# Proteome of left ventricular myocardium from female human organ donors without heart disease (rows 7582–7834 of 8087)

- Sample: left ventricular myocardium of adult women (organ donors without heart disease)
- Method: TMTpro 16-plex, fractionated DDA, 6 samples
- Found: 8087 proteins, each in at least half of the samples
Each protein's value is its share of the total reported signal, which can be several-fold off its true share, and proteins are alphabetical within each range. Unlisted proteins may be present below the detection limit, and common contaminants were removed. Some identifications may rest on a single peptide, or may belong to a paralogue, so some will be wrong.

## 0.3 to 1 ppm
gene,protein_id,protein
ADGRD1,Q6QNK2,Adhesion G-protein coupled receptor D1
AFMID,Q63HM1,Kynurenine formamidase
ALG12,Q9BV10,"Dol-P-Man:Man(7)GlcNAc(2)-PP-Dol alpha-1,6-mannosyltransferase"
ALG6,Q9Y672,"Dolichyl pyrophosphate Man9GlcNAc2 alpha-1,3-glucosyltransferase"
AMACR,Q9UHK6,Alpha-methylacyl-CoA racemase
AMDHD2,Q9Y303,N-acetylglucosamine-6-phosphate deacetylase
APAF1,O14727,Apoptotic protease-activating factor 1
APBA3,O96018,Amyloid-beta A4 precursor protein-binding family A member 3
APLNR,P35414,Apelin receptor
ARHGAP30,Q7Z6I6,Rho GTPase-activating protein 30
ARHGAP39,Q9C0H5,Rho GTPase-activating protein 39
ARHGEF9,O43307,Rho guanine nucleotide exchange factor 9
ATAT1,Q5SQI0,Alpha-tubulin N-acetyltransferase 1
ATF2,P15336,Cyclic AMP-dependent transcription factor ATF-2
ATG101,Q9BSB4,Autophagy-related protein 101
ATP11B,Q9Y2G3,Phospholipid-transporting ATPase IF
ATP2B3,Q16720,Plasma membrane calcium-transporting ATPase 3
AZI2,Q9H6S1,5-azacytidine-induced protein 2
B3GALNT1,O75752,"UDP-GalNAc:beta-1,3-N-acetylgalactosaminyltransferase 1"
BBIP1,A8MTZ0,BBSome-interacting protein 1
BBS9,Q3SYG4,Protein PTHB1
BUD23,O43709,18S rRNA (guanine-N(7))-methyltransferase
C3AR1,Q16581,C3a anaphylatoxin chemotactic receptor
CADM4,Q8NFZ8,Cell adhesion molecule 4
CASP9,P55211,Caspase-9
CBX8,Q9HC52,Chromobox protein homolog 8
CCDC134,Q9H6E4,Coiled-coil domain-containing protein 134
CCDC85A,Q96PX6,Coiled-coil domain-containing protein 85A
CCNDBP1,O95273,Cyclin-D1-binding protein 1
CD33,P20138,Myeloid cell surface antigen CD33
CDK5RAP2,Q96SN8,CDK5 regulatory subunit-associated protein 2
CDKN1C,P49918,Cyclin-dependent kinase inhibitor 1C
CEBPB,P17676,CCAAT/enhancer-binding protein beta
CEP350,Q5VT06,Centrosome-associated protein 350
CEP97,Q8IW35,Centrosomal protein of 97 kDa
CFAP298,P57076,Cilia- and flagella-associated protein 298
CFAP97,Q9P2B7,Cilia- and flagella-associated protein 97
CHI3L1,P36222,Chitinase-3-like protein 1
CHM,P24386,Rab proteins geranylgeranyltransferase component A 1
CHPF2,Q9P2E5,Chondroitin sulfate glucuronyltransferase
CNEP1R1,Q8N9A8,Nuclear envelope phosphatase-regulatory subunit 1
COL11A2,P13942,Collagen alpha-2(XI) chain
CRACR2A,Q9BSW2,EF-hand calcium-binding domain-containing protein 4B
CSNK1G3,Q9Y6M4,Casein kinase I isoform gamma-3
CUSTOS,Q96C57,Protein CUSTOS
DENND11,A4D1U4,DENN domain-containing protein 11
DESI2,Q9BSY9,Deubiquitinase DESI2
DLG5,Q8TDM6,Disks large homolog 5
DNAJC14,Q6Y2X3,DnaJ homolog subfamily C member 14
DPF3,Q92784,Zinc finger protein DPF3
DTWD2,Q8NBA8,tRNA-uridine aminocarboxypropyltransferase 2
EDNRB,P24530,Endothelin receptor type B
EFS,O43281,Embryonal Fyn-associated substrate
EIF4EBP3,O60516,Eukaryotic translation initiation factor 4E-binding protein 3
ENTPD5,O75356,Nucleoside diphosphate phosphatase ENTPD5
EYA3,Q99504,Protein phosphatase EYA3
FAM221A,A4D161,Protein FAM221A
FAM50B,Q9Y247,Protein FAM50B
FBXO27,Q8NI29,F-box only protein 27
FBXO45,P0C2W1,F-box/SPRY domain-containing protein 1
FGD1,P98174,"FYVE, RhoGEF and PH domain-containing protein 1"
FGD2,Q7Z6J4,"FYVE, RhoGEF and PH domain-containing protein 2"
FGD3,Q5JSP0,"FYVE, RhoGEF and PH domain-containing protein 3"
FLCN,Q8NFG4,Folliculin
FMO1,Q01740,Flavin-containing monooxygenase 1
FMO2,Q99518,Flavin-containing monooxygenase 2
FNIP2,Q9P278,Folliculin-interacting protein 2
FRAS1,Q86XX4,Extracellular matrix organizing protein FRAS1
FXYD6,Q9H0Q3,FXYD domain-containing ion transport regulator 6
GALNT7,Q86SF2,N-acetylgalactosaminyltransferase 7
GET1,O00258,Guided entry of tail-anchored proteins factor 1
GIPC2,Q8TF65,PDZ domain-containing protein GIPC2
GLCE,O94923,D-glucuronyl C5-epimerase
GLMP,Q8WWB7,Glycosylated lysosomal membrane protein
GNB1L,Q9BYB4,Guanine nucleotide-binding protein subunit beta-like protein 1
GON4L,Q3T8J9,GON-4-like protein
GPBP1,Q86WP2,Vasculin
GPLD1,P80108,Phosphatidylinositol-glycan-specific phospholipase D
GPR157,Q5UAW9,G-protein coupled receptor 157
GPX7,Q96SL4,Glutathione peroxidase 7
GSTA4,O15217,Glutathione S-transferase A4
GYG2,O15488,Glycogenin-2
HGF,P14210,Hepatocyte growth factor
HIPK3,Q9H422,Homeodomain-interacting protein kinase 3
HLA-DMA,P28067,"HLA class II histocompatibility antigen, DM alpha chain"
HLA-H,P01893,"Putative HLA class I histocompatibility antigen, alpha chain H"
HLTF,Q14527,Helicase-like transcription factor
HMG20B,Q9P0W2,SWI/SNF-related matrix-associated actin-dependent regulator of chromatin subfamily E member 1-related
IFT57,Q9NWB7,Intraflagellar transport protein 57 homolog
IGHV1-3,A0A0C4DH29,Immunoglobulin heavy variable 1-3
IGKV1D-8,A0A087WSZ0,Immunoglobulin kappa variable 1D-8
IL17RA,Q96F46,Interleukin-17 receptor A
INHBC,P55103,Inhibin beta C chain
INSIG2,Q9Y5U4,Insulin-induced gene 2 protein
INTS7,Q9NVH2,Integrator complex subunit 7
ITFG2,Q969R8,KICSTOR complex protein ITFG2
KANSL1,Q7Z3B3,KAT8 regulatory NSL complex subunit 1
KANSL2,Q9H9L4,KAT8 regulatory NSL complex subunit 2
KBTBD13,C9JR72,Kelch repeat and BTB domain-containing protein 13
KCTD5,Q9NXV2,BTB/POZ domain-containing protein KCTD5
KEAP1,Q14145,Kelch-like ECH-associated protein 1
KLHL20,Q9Y2M5,Kelch-like protein 20
KLHL40,Q2TBA0,Kelch-like protein 40
KPTN,Q9Y664,KICSTOR complex protein kaptin
LAPTM4B,Q86VI4,Lysosomal-associated transmembrane protein 4B
LDB1,Q86U70,LIM domain-binding protein 1
LEAP2,Q969E1,Liver-expressed antimicrobial peptide 2
LONP2,Q86WA8,"Lon protease homolog 2, peroxisomal"
LRRC58,Q96CX6,Leucine-rich repeat-containing protein 58
LSM11,P83369,U7 snRNA-associated Sm-like protein LSm11
LSR,Q86X29,Lipolysis-stimulated lipoprotein receptor
LZTS1,Q9Y250,Leucine zipper putative tumor suppressor 1
MAF1,Q9H063,Repressor of RNA polymerase III transcription MAF1 homolog
MASP2,O00187,Mannan-binding lectin serine protease 2
MAU2,Q9Y6X3,MAU2 chromatid cohesion factor homolog
MDK,P21741,Midkine
MED16,Q9Y2X0,Mediator of RNA polymerase II transcription subunit 16
MED23,Q9ULK4,Mediator of RNA polymerase II transcription subunit 23
MET,P08581,Hepatocyte growth factor receptor
MICALL2,Q8IY33,MICAL-like protein 2
MLX,Q9UH92,Max-like protein X
MON1A,Q86VX9,Vacuolar fusion protein MON1 homolog A
MPHOSPH8,Q99549,M-phase phosphoprotein 8
MS4A6A,Q9H2W1,Membrane-spanning 4-domains subfamily A member 6A
MT1F,P04733,Metallothionein-1F
MTA3,Q9BTC8,Metastasis-associated protein MTA3
MYLPF,MYLPF,
MZB1,Q8WU39,Marginal zone B- and B1-cell-specific protein
NAALADL2,Q58DX5,Inactive N-acetylated-alpha-linked acidic dipeptidase-like protein 2
NAV2,Q8IVL1,Neuron navigator 2
NCOA6,Q14686,Nuclear receptor coactivator 6
NEFH,P12036,Neurofilament heavy polypeptide
NIFK,Q9BYG3,MKI67 FHA domain-interacting nucleolar phosphoprotein
NINJ1,Q92982,Ninjurin-1
NKTR,P30414,NK-tumor recognition protein
NOC4L,Q9BVI4,Nucleolar complex protein 4 homolog
NOTCH4,Q99466,Neurogenic locus notch homolog protein 4
NPR1,P16066,Atrial natriuretic peptide receptor 1
NRBF2,Q96F24,Nuclear receptor-binding factor 2
NXNL1,Q96CM4,Nucleoredoxin-like protein 1
PABIR2,Q7Z309,PABIR family member 2
PCGF2,P35227,Polycomb group RING finger protein 2
PHF2,O75151,Lysine-specific demethylase PHF2
PI4KB,Q9UBF8,Phosphatidylinositol 4-kinase beta
PIBF1,Q8WXW3,Progesterone-induced-blocking factor 1
PLCE1,Q9P212,"1-phosphatidylinositol 4,5-bisphosphate phosphodiesterase epsilon-1"
PLEKHA3,Q9HB20,Pleckstrin homology domain-containing family A member 3
POLK,Q9UBT6,DNA polymerase kappa
POM121C,A8CG34,Nuclear envelope pore membrane protein POM 121C
PPM1E,Q8WY54,Protein phosphatase 1E
PRAG1,Q86YV5,Inactive tyrosine-protein kinase PRAG1
PRKCB,P05771,Protein kinase C beta type
PRKCZ,Q05513,Protein kinase C zeta type
PRKD1,Q15139,Serine/threonine-protein kinase D1
PROC,P04070,Vitamin K-dependent protein C
PTP4A3,O75365,Protein tyrosine phosphatase type IVA 3
PUS3,Q9BZE2,tRNA pseudouridine(38/39) synthase
QSOX2,Q6ZRP7,Sulfhydryl oxidase 2
RAMP2,O60895,Receptor activity-modifying protein 2
RC3H1,Q5TC82,Roquin-1
RCL1,Q9Y2P8,RNA 3'-terminal phosphate cyclase-like protein
RECQL5,O94762,ATP-dependent DNA helicase Q5
REEP4,Q9H6H4,Receptor expression-enhancing protein 4
RETREG2,Q8NC44,Reticulophagy regulator 2
REXO4,Q9GZR2,RNA exonuclease 4
RGMB,Q6NW40,Repulsive guidance molecule B
RIN1,Q13671,Ras and Rab interactor 1
RIOK2,Q9BVS4,Serine/threonine-protein kinase RIO2
RND3,P61587,Rho-related GTP-binding protein RhoE
RNF139,Q8WU17,E3 ubiquitin-protein ligase RNF139
RNF2,Q99496,E3 ubiquitin-protein ligase RING2
RNF26,Q9BY78,E3 ubiquitin-protein ligase RNF26
RNPEPL1,Q9HAU8,Aminopeptidase RNPEPL1
RPF1,Q9H9Y2,Ribosome production factor 1
RPH3A,Q9Y2J0,Rabphilin-3A
RSBN1L,Q6PCB5,Lysine-specific demethylase RSBN1L
RSPRY1,Q96DX4,RING finger and SPRY domain-containing protein 1
RWDD2B,P57060,RWD domain-containing protein 2B
SBSPON,Q8IVN8,Somatomedin-B and thrombospondin type-1 domain-containing protein
SFR1,Q86XK3,Swi5-dependent recombination DNA repair protein 1 homolog
SH3BP1,Q9Y3L3,SH3 domain-binding protein 1
SH3BP2,P78314,SH3 domain-binding protein 2
SH3BP4,Q9P0V3,SH3 domain-binding protein 4
SH3RF3,Q8TEJ3,E3 ubiquitin-protein ligase SH3RF3
SHROOM2,Q13796,Protein Shroom2
SIAH1,Q8IUQ4,E3 ubiquitin-protein ligase SIAH1
SIX5,Q8N196,Homeobox protein SIX5
SLC35E3,Q7Z769,Solute carrier family 35 member E3
SLC38A7,Q9NVC3,Sodium-coupled neutral amino acid transporter 7
SLC43A1,O75387,Large neutral amino acids transporter small subunit 3
SLC6A8,P48029,Sodium- and chloride-dependent creatine transporter 1
SMAD3,P84022,Mothers against decapentaplegic homolog 3
SMAD5,Q99717,Mothers against decapentaplegic homolog 5
SMC4,Q9NTJ3,Structural maintenance of chromosomes protein 4
SMC5,Q8IY18,Structural maintenance of chromosomes protein 5
SMYD4,Q8IYR2,Protein-lysine N-methyltransferase SMYD4
SNRNP27,Q8WVK2,U4/U6.U5 small nuclear ribonucleoprotein 27 kDa protein
SOX17,Q9H6I2,Transcription factor SOX-17
SOX18,P35713,Transcription factor SOX-18
SP4,Q02446,Transcription factor Sp4
SPOUT1,Q5T280,28S rRNA (uridine-N(3))-methyltransferase
SPRY4,Q9C004,Protein sprouty homolog 4
SRC,P12931,Proto-oncogene tyrosine-protein kinase Src
SREBF2,Q12772,Sterol regulatory element-binding protein 2
SSH2,Q76I76,Protein phosphatase Slingshot homolog 2
ST13,P50502,Hsc70-interacting protein
STOX2,Q9P2F5,Storkhead-box protein 2
STUM,Q69YW2,Protein stum homolog
SUCO,Q9UBS9,SUN domain-containing ossification factor
SYT11,Q9BT88,Synaptotagmin-11
TAF1,P21675,Transcription initiation factor TFIID subunit 1
TAFAZZIN,Q16635,Tafazzin
TBC1D8B,Q0IIM8,TBC1 domain family member 8B
TBL1X,O60907,F-box-like/WD repeat-containing protein TBL1X
TCF12,Q99081,Transcription factor 12
TCF20,Q9UGU0,Transcription factor 20
TGS1,Q96RS0,Trimethylguanosine synthase
THBS3,P49746,Thrombospondin-3
TLE2,Q04725,Transducin-like enhancer protein 2
TMEM181,Q9P2C4,Transmembrane protein 181
TMEM208,Q9BTX3,Transmembrane protein 208
TMEM50A,O95807,Transmembrane protein 50A
TMEM94,Q12767,Transmembrane protein 94
TMPRSS13,Q9BYE2,Transmembrane protease serine 13
TRAF7,Q6Q0C0,E3 ubiquitin-protein ligase TRAF7
TRIM5,Q9C035,Tripartite motif-containing protein 5
TSKU,Q8WUA8,Tsukushi
TSPAN2,O60636,Tetraspanin-2
TSPAN31,Q12999,Tetraspanin-31
TSR3,Q9UJK0,18S rRNA aminocarboxypropyltransferase
TTI2,Q6NXR4,TELO2-interacting protein 2
TYK2,P29597,Non-receptor tyrosine-protein kinase TYK2
UBE2E2,Q96LR5,Ubiquitin-conjugating enzyme E2 E2
UBN1,Q9NPG3,Ubinuclein-1
UBTD1,Q9HAC8,Ubiquitin domain-containing protein 1
UGGT2,Q9NYU1,UDP-glucose:glycoprotein glucosyltransferase 2
URGCP,Q8TCY9,Up-regulator of cell proliferation
UTP14A,Q9BVJ6,U3 small nucleolar RNA-associated protein 14 homolog A
UTP18,Q9Y5J1,U3 small nucleolar RNA-associated protein 18 homolog
UTP3,Q9NQZ2,Something about silencing protein 10
UTY,O14607,Histone demethylase UTY
VAV1,P15498,Proto-oncogene vav
VPS54,Q9P1Q0,Vacuolar protein sorting-associated protein 54
WBP1L,Q9NX94,WW domain binding protein 1-like
WDR6,Q9NNW5,tRNA (34-2'-O)-methyltransferase regulator WDR6
WDR62,O43379,WD repeat-containing protein 62
XYLB,O75191,Xylulose kinase
YIPF1,Q9Y548,Protein YIPF1
ZBTB1,Q9Y2K1,Zinc finger and BTB domain-containing protein 1
ZBTB9,Q96C00,Zinc finger and BTB domain-containing protein 9
ZNF131,P52739,Zinc finger protein 131
ZNF511,Q8NB15,Zinc finger protein 511
ZNF672,Q499Z4,Zinc finger protein 672